## murA, UDP-N-acetylglucosamine 1-carboxyvinyltransferase in Staphylococcus aureus

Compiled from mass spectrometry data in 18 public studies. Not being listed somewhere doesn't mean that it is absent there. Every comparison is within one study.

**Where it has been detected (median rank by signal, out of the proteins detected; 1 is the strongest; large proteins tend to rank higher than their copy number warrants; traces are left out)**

cultured cells — #280 of 1300 (16 studies, middle half 190 to 380)

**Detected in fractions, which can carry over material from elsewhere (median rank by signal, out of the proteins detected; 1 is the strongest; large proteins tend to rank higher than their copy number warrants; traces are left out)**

cultured cells, cell surface — #130 of 560 (1 study)

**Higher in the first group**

Staphylococcus aureus USA300 JE2 transposon mutants grown overnight in Todd Hewitt broth; Stk1 (pknB) disruption vs control sdrE disruption: 1.8-fold (n=4)
Staphylococcus aureus USA300 JE2 strains grown in Mueller-Hinton broth; monensin-resistant mutant 3 vs susceptible parent strain: 1.5-fold (n=2)
Staphylococcus aureus JE2 (MRSA) cultures grown on agar; growth in milk vs growth on BHI: 2.1-fold (n=5)
Staphylococcus aureus JE2 (MRSA) cultures grown on agar; growth in milk vs growth on bovine serum: 3.6-fold (n=5)

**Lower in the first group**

ciprofloxacin-resistant Staphylococcus aureus (strain NCTC 8325 background); A549 cell infection environment vs TSB medium: 1.8-fold (n=3)
ciprofloxacin-sensitive Staphylococcus aureus (strain NCTC 8325 background); A549 cell infection environment vs TSB medium: 1.8-fold (n=3)
cells of Staphylococcus aureus USA300 LAC grown in TSB; 16 h vs 3 h of growth: 2-fold (n=4)
secreted proteins from Staphylococcus aureus USA300 LAC cultures grown in TSB; 6 h vs 3 h of growth: 2.5-fold (n=4)
secreted proteins from Staphylococcus aureus USA300 LAC cultures grown in TSB; 16 h vs 3 h of growth: 2.3-fold (n=4)
Staphylococcus aureus JE2 (MRSA) cultures grown on agar; growth on bovine serum vs growth on BHI: 1.6-fold (n=5)

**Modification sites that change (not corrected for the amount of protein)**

T81 phosphorylation (Q2FWF4): Staphylococcus aureus NCTC 8325 cells; stp deletion vs wild type, both at pH 5.5: 2.2-fold higher (n=4)
T81 phosphorylation (Q2FWF4): Staphylococcus aureus NCTC 8325 cells; acidic pH 5.5 vs pH 7.4, wild type: 1.6-fold higher (n=4)